**Cavia porcellus ADSSL1 (Adenylosuccinate synthetase isozyme 1)**

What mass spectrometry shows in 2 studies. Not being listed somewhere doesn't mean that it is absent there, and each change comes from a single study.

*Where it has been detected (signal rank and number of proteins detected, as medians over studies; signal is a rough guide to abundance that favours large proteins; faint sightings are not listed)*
choroid: rank 960 of 6700 (1 study)
sclera: rank 1400 of 6100 (1 study)
retina: rank 3700 of 6600 (1 study)

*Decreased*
left ventricle free wall of guinea pig hearts; aortic constriction plus isoproterenol heart failure vs sham control: 1.6× (n=4)